**Protein content of intact rat thoracolumbar spinal cord [1-444 of 7109]**

The lower thoracic to upper lumbar spinal cord (segments Th12 to L1) was taken from uninjured adult male Sprague-Dawley rats, which served as controls in a study of experimental spinal cord injury. The tissue was homogenized in buffer and spun at high speed, and the proteins left in the clarified extract were digested and measured by data-independent mass spectrometry.

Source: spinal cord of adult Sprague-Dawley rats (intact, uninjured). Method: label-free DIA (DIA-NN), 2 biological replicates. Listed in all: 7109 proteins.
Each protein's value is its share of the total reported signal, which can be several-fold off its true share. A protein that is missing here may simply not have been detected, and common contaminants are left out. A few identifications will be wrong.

Hba-a1 [A0A0A0MP82] [5.5%]
Plp1 [P60203] [3.6%]
Hbb [A6I7B6] [2.1%]
Mpz [A0A8I6GLD0] [1.6%]
AABR07021573.2 [A0A8I5Y704] [1%]
Tuba1c [Q6AYZ1] [0.74%]
Mbp [A0A8L2QCF0] [0.69%]
Ckb [P07335] [0.66%]
Actb/Actg1 [P60711] [0.55%]
Tubb3 [Q4QRB4] [0.54%]
Atp1a2 [P06686] [0.54%]
Cnp [P13233] [0.52%]
Alb [P02770] [0.45%]
Calm1 [D4ABV5] [0.44%]
Tuba4a [Q5XIF6] [0.42%]
Tubb4a [A6KQR9] [0.4%]
Pebp1 [P31044] [0.38%]
Actbl2 [D3ZRN3] [0.38%]
Eef2 [P05197] [0.38%]
Ppia [P10111] [0.34%]
Hbb-b1 [Q62669] [0.31%]
Dpysl2 [A0A8I6ANE0] [0.3%]
Hba-a3 [Q63910] [0.29%]
Uchl1 [Q00981] [0.27%]
Tubb5 [P69897] [0.26%]
Gpd2 [P35571] [0.25%]
Atp5f1b [P10719] [0.25%]
Aldoa [P05065] [0.23%]
Pkm [P11980] [0.22%]
Tubb2a [P85108] [0.22%]
Dbi [P11030] [0.22%]
Tmsb4x [P62329] [0.22%]
Atp5f1a [P15999] [0.22%]
Gapdh [P04797] [0.21%]
Ldhb [P42123] [0.21%]
Mdh2 [P04636] [0.21%]
Septin2 [Q91Y81] [0.2%]
Nefm [P12839] [0.2%]
Cfl1 [P45592] [0.2%]
Atp1a3 [P06687] [0.2%]
Mdh1 [O88989] [0.19%]
Aldoc [P09117] [0.19%]
Ogdh [Q5XI78] [0.19%]
Mog [Q63345] [0.18%]
AABR07001416.1 [A0A0G2JUG1] [0.18%]
Fasn [P12785] [0.18%]
Ywhaz [P63102] [0.18%]
Hspa8-ps23 [A0A8I6AQL9] [0.18%]
Atp1b1 [P07340] [0.17%]
Atp8a2 [D4A3X6] [0.17%]
Tubb4b [G3V7C6] [0.17%]
Cntn1 [Q63198] [0.17%]
Cul4b [D3ZK73] [0.17%]
Hip1r [F1LML7] [0.17%]
Sod1 [P07632] [0.16%]
Letm1 [Q5XIN6] [0.16%]
Eno1 [P04764] [0.16%]
Pmp2 [D3ZFG5] [0.16%]
Eno2 [P07323] [0.16%]
Ppib [P24368] [0.16%]
Msrb2 [Q4FZX5] [0.15%]
Mt-co2 [P00406] [0.15%]
Mif [P30904] [0.15%]
Hibch [Q5XIE6] [0.15%]
Abi1 [Q9QZM5] [0.15%]
Sncb [Q63754] [0.15%]
Tpi1 [A0A8L2QAQ2] [0.15%]
Rbm14 [M0R9Q1] [0.14%]
Fkbp4 [Q9QVC8] [0.14%]
Eef1a2 [P62632] [0.14%]
Hspa2 [P14659] [0.14%]
Impact [Q5GFD9] [0.14%]
Got2 [P00507] [0.14%]
Fxn [M0RAK4] [0.13%]
Nefl [P19527] [0.13%]
Slc25a4 [Q05962] [0.13%]
Glul [P09606] [0.13%]
Rtn4 [Q9JK11] [0.13%]
Prdx5 [Q9R063] [0.13%]
Slc1a2 [P31596] [0.13%]
Tubb6 [A6IXU7] [0.13%]
Aco2 [Q9ER34] [0.13%]
Jup [Q6P0K8] [0.13%]
Cs [A0A8I6GES0] [0.12%]
Pgk1 [P16617] [0.12%]
Hspa5 [P06761] [0.12%]
Pdk3 [A6IPZ9] [0.12%]
Gpx4 [P36970] [0.12%]
Ndufs7 [A6K8N6] [0.12%]
Ywhag [P61983] [0.12%]
Pgam1 [P25113] [0.11%]
Atp1b2 [P13638] [0.11%]
Tecpr1 [Q3ZBA0] [0.11%]
Elp2 [Q496Z0] [0.11%]
Ppp1r12c [A0A0G2K4R1] [0.11%]
Prps2 [P09330] [0.11%]
Ywhae [P62260] [0.11%]
Got1 [P13221] [0.11%]
Prdx1 [Q63716] [0.11%]
Cnnm3 [D4ACK7] [0.11%]
Sod2 [P07895] [0.11%]
Kxd1 [A0A8I6G5G7] [0.1%]
Glud1 [P10860] [0.1%]
Gfap [P47819] [0.1%]
Pygb [A0A8I6GKE5] [0.1%]
Grid2 [A0A8I6AR77] [0.1%]
Prdx2 [A0A0G2JSH9] [0.1%]
Oplah [P97608] [0.1%]
Hspe1 [P26772] [0.1%]
Reep6 [Q5XI60] [0.1%]
Nefh [A0A8I6APA7] [0.099%]
ENSRNOG00000062500 [A0A8I5Y2B8] [0.099%]
Hsp90aa1 [P82995] [0.099%]
Nme1 [Q05982] [0.099%]
Pcca [A0A8I5ZL37] [0.098%]
Pcnp [A0A8I5ZNV8] [0.097%]
Ckap4 [D3ZH41] [0.096%]
Acsl6 [A0A8I5ZSH7] [0.096%]
Cfl2 [M0RC65] [0.095%]
Txn [P11232] [0.095%]
Hint1 [P62959] [0.095%]
Blvra [Q6AZ33] [0.094%]
Ablim2 [Q6KC51] [0.094%]
Atp5me [P29419] [0.094%]
Cox4i1 [P10888] [0.094%]
Vdac1 [Q9Z2L0] [0.094%]
Epm2aip1 [F1M471] [0.094%]
Ptp4a2 [Q6P9X4] [0.094%]
Cldn11 [Q6IRG7] [0.094%]
Mag [P07722] [0.094%]
Gnb1 [P54311] [0.093%]
Vps45 [O08700] [0.093%]
Idh3a [Q99NA5] [0.092%]
Nsf [Q9QUL6] [0.091%]
Cycs [P62898] [0.09%]
Inpp4a [A0A8I5ZYR7] [0.09%]
Vsnl1 [P62762] [0.089%]
Ppp1r12a [Q10728] [0.089%]
Lrrc47 [F1LT49] [0.089%]
Rab3gap1 [A0A0G2JXA1] [0.088%]
Golgb1 [G3V6A8] [0.088%]
Pak1 [P35465] [0.088%]
Eea1 [F1LUA1] [0.087%]
Lrrc40 [G3V7I7] [0.087%]
Hbb [A0A8L2R1Q6] [0.087%]
Ptprd [A0A8I6A1V1] [0.086%]
Anxa5 [P14668] [0.086%]
Sucla2 [A0A8I6A1U8] [0.086%]
Myh10 [A0A8I6A5G4] [0.086%]
S100b [P04631] [0.085%]
Ndrg2 [A0A0G2JSU4] [0.085%]
Ptprz1 [Q62656] [0.084%]
Gstp1 [P04906] [0.084%]
Snx4 [A0A8I6AAD8] [0.084%]
Hspa8 [P63018] [0.084%]
Sugt1 [B0BN85] [0.084%]
Calb2 [P47728] [0.084%]
Plec [A0A0G2K5T2] [0.083%]
Homer1 [Q9Z214] [0.083%]
Apmap [Q7TP48] [0.083%]
Dip2a [F1LZ43] [0.081%]
Snap25 [P60881] [0.081%]
Stac2 [A0A0G2JU98] [0.081%]
Cd9 [P40241] [0.079%]
Ddost [Q641Y0] [0.079%]
Gstm5 [Q9Z1B2] [0.078%]
Tmpo [A0A8I6GF99] [0.078%]
Ube2v2 [Q7M767] [0.077%]
Stx4 [Q08850] [0.077%]
Copg1 [Q4AEF8] [0.077%]
Cdh2 [Q9Z1Y3] [0.076%]
Syn1 [P09951] [0.076%]
Pmm2 [A0A8I6AJ30] [0.076%]
Cox5b [P12075] [0.075%]
Nptn [P97546] [0.075%]
Hspb1 [G3V913] [0.075%]
Iars2 [A0A0G2K261] [0.075%]
Arpc1b [O88656] [0.075%]
Stx1b [P61265] [0.073%]
Thy1 [P01830] [0.073%]
Acads [P15651] [0.073%]
Sptbn2 [Q9QWN8] [0.073%]
Dbt [B2GV15] [0.072%]
Vdac3 [Q9R1Z0] [0.072%]
Nono [Q5FVM4] [0.072%]
Stxbp1 [P61765] [0.071%]
Akr1a1 [P51635] [0.07%]
Glb1 [A0A8I6G4Z3] [0.07%]
Fhit [Q9JIX3] [0.07%]
Plcl1 [Q62688] [0.07%]
Ddt [P80254] [0.07%]
Gdi1 [P50398] [0.069%]
Sntb2 [D3ZMX6] [0.069%]
Ndufa4 [A6IDY9] [0.069%]
Gpi [Q6P6V0] [0.069%]
Ckmt1 [Q5BJT9] [0.068%]
Esyt1 [A0A0G2JXJ7] [0.068%]
Rab11b [O35509] [0.068%]
Fam98b [D4AE02] [0.068%]
Sptb [A0A8I6AWM3] [0.067%]
C1qtnf5 [Q5FVH0] [0.067%]
Sptan1 [A0A0G2K1Y8] [0.067%]
Pea15 [Q5U318] [0.067%]
Ctnna3 [A0A0G2JX81] [0.066%]
Tbc1d17 [A6JAS9] [0.066%]
Ube2n [Q9EQX9] [0.066%]
Pfn1 [P62963] [0.066%]
Abat [P50554] [0.066%]
Ppm1h [Q5M821] [0.066%]
Fxr2 [A0A8J8YNR6] [0.066%]
Rac1 [Q6RUV5] [0.065%]
Arf5 [P84083] [0.065%]
Uqcrc1 [Q68FY0] [0.065%]
Fkbp1a [Q62658] [0.065%]
Acan [D4A7Y1] [0.065%]
Stmn1 [P13668] [0.065%]
Dnajc10 [Q498R3] [0.064%]
Qdpr [P11348] [0.064%]
Hspd1 [P63039] [0.064%]
Mars2 [D4A9V7] [0.063%]
Arhgap5 [A0A0G2K7N9] [0.063%]
Tamm41 [D3ZKT0] [0.063%]
Itga6 [A0A8I6G9S4] [0.063%]
Tppp3 [Q5PPN5] [0.062%]
Tars1 [A0A0G2K9V6] [0.062%]
Eif3a [Q1JU68] [0.062%]
Slc25a5 [Q09073] [0.062%]
Dclk1 [A0A8I5ZWQ8] [0.062%]
Syp [P07825] [0.062%]
Atp6v1e1 [Q6PCU2] [0.062%]
Prx [Q63425] [0.062%]
Gnao1 [P59215] [0.062%]
Anxa6 [A0A8I5ZMD4] [0.062%]
Ywhab [P35213] [0.062%]
Rbbp7 [Q71UF4] [0.061%]
Sirt2 [A0A0G2JWM2] [0.06%]
Rab27a [P23640] [0.06%]
Dync1li1 [Q9QXU8] [0.06%]
Psmd4 [A6K2U1] [0.06%]
Pdha1 [P26284] [0.06%]
Canx [P35565] [0.06%]
Ppp2r1a [Q5XI34] [0.059%]
Vdac2 [P81155] [0.059%]
Atp5po [Q06647] [0.059%]
Fn1 [A0A8I6A5M1] [0.059%]
Atp5mf [D3ZAF6] [0.059%]
Ak1 [P39069] [0.059%]
Aldh6a1 [Q02253] [0.058%]
Atp5f1d [G3V7Y3] [0.058%]
Hsp90ab1 [P34058] [0.058%]
Mia2 [A0A0G2K2J9] [0.058%]
Krt19 [Q63279] [0.057%]
Acsf3 [D3ZUX7] [0.057%]
Mapk9 [P49186] [0.057%]
Pdia4 [P38659] [0.057%]
Pfn2 [Q9EPC6] [0.057%]
Map6 [Q63560] [0.057%]
Rab14 [P61107] [0.057%]
Khdrbs3 [Q9JLP1] [0.057%]
Sf3b3 [E9PT66] [0.057%]
Atp6v1a [A0A1W2Q641] [0.057%]
Hsp90b1 [Q66HD0] [0.057%]
Tbcel [Q5PQJ7] [0.056%]
Flot2 [Q9Z2S9] [0.056%]
Acadl [P15650] [0.056%]
Tpm3 [Q63610] [0.056%]
Epn2 [Q505I9] [0.056%]
S100a8 [P50115] [0.056%]
Rnf114 [Q6J2U6] [0.056%]
Slc8a1 [Q01728] [0.055%]
Sncg [A0A0G2K0T6] [0.055%]
Ak3 [Q6P2A5] [0.055%]
Npepps [F1M9V7] [0.055%]
Etfdh [Q6UPE1] [0.055%]
Uqcrfs1 [P20788] [0.054%]
Abhd12 [Q6AYT7] [0.054%]
Rad23b [Q4KMA2] [0.054%]
Cox6b1 [A0A8I6A8X0] [0.054%]
Gak [P97874] [0.053%]
Oxr1 [A0A0G2K7Y2] [0.053%]
Atp5f1c [P35435] [0.053%]
Cct2 [Q5XIM9] [0.053%]
Hadh [Q9WVK7] [0.053%]
Ncam1 [A0A8I5ZLW8] [0.053%]
Hspa4 [O88600] [0.052%]
Mapt [A0A8I5ZN17] [0.052%]
Paics [P51583] [0.052%]
Ddx3y [A0A0G2K9N3] [0.052%]
Dnm1 [P21575] [0.052%]
Cacnb3 [P54287] [0.051%]
Atp5pd [P31399] [0.051%]
Cyc1 [D3ZFQ8] [0.051%]
Psmc2 [Q63347] [0.051%]
Akr1b1 [P07943] [0.051%]
Pvalb [P02625] [0.051%]
Cox7a2 [P35171] [0.051%]
Kctd12 [A0A8I5Y7I2] [0.051%]
Agpat3 [G3V648] [0.051%]
Gss [P46413] [0.05%]
Atp6v1b2 [P62815] [0.05%]
Abhd10 [Q5I0K5] [0.05%]
Numbl [A1L1I3] [0.05%]
Atp5pb [P19511] [0.05%]
Cplx1 [P63041] [0.05%]
Psap [P10960] [0.049%]
Fuca1 [P17164] [0.049%]
Efemp1 [O35568] [0.049%, detected in 1 of 2]
Snx1 [Q99N27] [0.049%]
Pik3c3 [O88763] [0.048%]
Gnb2 [P54313] [0.048%]
Efr3b [F1LTW9] [0.048%]
Eef1b2 [A6IPG1] [0.048%]
Brsk1 [B2DD29] [0.048%]
Fbxl18 [A0A8I6AEK2] [0.048%]
Prcp [D4AA31] [0.048%]
Nme3 [G3V816] [0.047%]
Fabp5 [P55053] [0.047%]
Nipsnap2 [Q5RK08] [0.047%]
Hspa4l [F7F2F3] [0.047%]
Acy3 [Q5M876] [0.047%]
Mlec [Q5FVQ4] [0.047%]
Snx13 [A0A0G2JUH8] [0.047%]
Naa25 [Q6QI44] [0.047%]
Mug2 [A0A0G2JUW7] [0.047%]
Ca2 [P27139] [0.047%]
Ldha [P04642] [0.047%]
Ndufv2 [P19234] [0.047%]
Ola1 [A0JPJ7] [0.047%]
Nbea [A0A8I6AB61] [0.046%]
Dclk2 [Q5MPA9] [0.046%]
Apbb1ip [D3ZDZ1] [0.046%]
Golga5 [G3V6Z7] [0.046%]
Dnajb14 [A0A0G2JTM9] [0.046%]
Atp1a1 [P06685] [0.046%]
Bola2 [A0A8I6AEV8] [0.046%]
Gde1 [Q9JL55] [0.046%]
Map2k2 [P36506] [0.046%]
Fech [A0A8I6GEM4] [0.046%]
Ap1s1 [B5DFI3] [0.045%]
Slc6a11 [P31647] [0.045%]
Ttl [G3V8C8] [0.045%]
Lgals1 [P11762] [0.045%]
GLTP [B0BNM9] [0.045%]
Galnt1 [Q10473] [0.045%]
Ahcyl1 [A0A8L2UQN5] [0.045%]
Anxa2 [Q07936] [0.045%]
Ddx23 [G3V9M1] [0.045%]
Ddx42 [A0A8I5ZLP6] [0.045%]
Zw10 [Q4V8C2] [0.045%]
Thop1 [P24155] [0.045%]
Hk1 [A0A8I6AUZ1] [0.044%]
Ndufa9 [A0A8I6A3W0] [0.044%]
Rasal2 [A0A8I5ZWM6] [0.044%]
Mrps26 [Q9EPJ3] [0.044%]
Tst [P24329] [0.044%]
Arhgdia [Q5XI73] [0.044%]
P4ha1 [A0A8I6AP51] [0.044%]
Por [P00388] [0.044%]
Ttyh1 [P0C5X8] [0.044%]
Slc25a1 [P32089] [0.044%]
Trim2 [D3ZQG6] [0.044%]
Pcmt1 [P22062] [0.044%]
Stx7 [O70257] [0.044%]
Preb [G3V6W2] [0.043%]
Dynll2 [Q78P75] [0.043%]
Kbtbd3 [D4A7F5] [0.043%]
Krt8 [Q10758] [0.043%]
Eml2 [A0A8L2QPN8] [0.043%]
Ccdc22 [P86182] [0.043%]
Csde1 [P18395] [0.043%]
Ilf3 [Q9JIL3] [0.043%]
Cops7a [A0A8I5ZU93] [0.043%]
Pcsk1n [Q9QXU9] [0.043%]
Auh [F1LU71] [0.043%]
Thnsl1 [E9PTK4] [0.043%]
Dhrs7 [D4A0T8] [0.043%]
Cacybp [Q6AYK6] [0.043%]
Rnf14 [A6J3F9] [0.042%]
Pgp [D3ZDK7] [0.042%]
Slc4a4 [A0A0H2UHB7] [0.042%]
Emb [A0A8I6G388] [0.042%]
Ndufaf4 [Q9NQR8] [0.042%]
Gpt [P25409] [0.042%]
Tmcc1 [A0A8I6ABR1] [0.042%]
Klc2 [A0A8I5Y868] [0.042%]
Map1a [A0A0G2K5C6] [0.042%]
Scp2 [P11915] [0.042%]
Atad3a [Q3KRE0] [0.042%]
Utrn [G3V7L1] [0.041%]
Glo1 [Q6P7Q4] [0.041%]
Vcam1 [P29534] [0.041%]
Nme2 [P19804] [0.041%]
Kazn [Q5FWS6] [0.041%]
Tf [P12346] [0.041%]
Xpo1 [Q80U96] [0.041%]
Ech1 [Q62651] [0.041%]
Adsl [A0A8I5ZTN5] [0.041%]
Acss2 [A0A8I6GJ11] [0.041%]
Cisd1 [B0K020] [0.041%]
Tpt1 [P63029] [0.041%]
Dars2 [Q3KRD0] [0.04%]
Syt2 [P29101] [0.04%]
Prdx6 [O35244] [0.04%]
Hnrnpl [F1LQ48] [0.04%]
Dld [Q6P6R2] [0.04%]
Cpamd8 [A0A8I6AMC9] [0.04%]
Eml1 [A0A8I6A157] [0.04%]
Ctsd [P24268] [0.04%]
Synj1 [Q62910] [0.04%]
Fabp7 [P55051] [0.04%]
Atp6v0a1 [P25286] [0.04%]
Vwa8 [A0A0G2K3W1] [0.039%]
Pacsin1 [Q9Z0W5] [0.039%]
Vps28 [B5DEN9] [0.039%]
Srcin1 [A0A8I6AEP4] [0.039%]
Nipsnap1 [A0A8I6ALY8] [0.039%]
Prrc2c [A0A8I6G6W8] [0.039%]
Map2 [A0A8I6GHK9] [0.039%]
Ubxn6 [A0A0G2K012] [0.039%]
Mars1 [A0A8I5ZKR4] [0.039%]
Gabbr2 [O88871] [0.039%]
Syn2 [Q63537] [0.039%]
Pfas [D4AB17] [0.039%]
Lta4h [P30349] [0.039%]
Rab6a [Q9WVB1] [0.039%]
Ahnak [A0A0G2JUA5] [0.038%]
Aco1 [A0A8I5ZLC2] [0.038%]
Fbxo2 [A0A8I6A9Y7] [0.038%]
Cpne3 [D3ZLA3] [0.038%]
Eif3l [A0A8I5ZLD0] [0.038%]
Idh3g [P41565] [0.038%]
Lgi3 [D3ZN61] [0.038%]
Nceh1 [B2GV54] [0.038%]
Rab4b [P51146] [0.037%]
Edil3 [A0A8I6B273] [0.037%]
Eif2b2 [Q62818] [0.037%]
Hspa9 [P48721] [0.037%]
Tbca [Q6PEC1] [0.037%]
Hnrnpd [Q9JJ54] [0.037%]
Ppp6r2 [A0A0G2JV49] [0.037%]
Trap1 [Q5XHZ0] [0.037%]
Snx5 [B1H267] [0.037%]
Aldh7a1 [Q64057] [0.037%]
Apoa4 [P02651] [0.037%]

Myelin proteins (Plp1, Mbp, Cnp, Mog) rank near the top, as expected for a cord rich in white matter. Mpz is a peripheral myelin protein, so its high rank probably reflects attached nerve roots. Hemoglobin alpha is the largest single share, ahead of every myelin protein, and other hemoglobin chains and albumin are also prominent, which points to substantial residual blood in the tissue. Values are shares of the total protein signal, not absolute amounts.